Ctla2a Cytotoxic T lymphocyte-associated protein 2 alpha, Rattus norvegicus [D3ZHI6]

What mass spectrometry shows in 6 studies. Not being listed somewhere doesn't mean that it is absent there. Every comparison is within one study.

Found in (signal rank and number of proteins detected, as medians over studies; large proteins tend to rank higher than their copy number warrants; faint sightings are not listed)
lung [#2200 of 7600 (2 studies, 2100 to 2200)]
submandibular gland [#2300 of 4700 (1 study)]
cardiomyocytes [#2600 of 4700 (2 studies, 1700 to 3500)]
thymus [#2500 of 3800 (1 study)]

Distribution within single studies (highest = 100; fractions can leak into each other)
lung 100, kidney 40

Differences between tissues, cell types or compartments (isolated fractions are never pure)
Rattus norvegicus; lung vs kidney: 2.4-fold higher (n=4)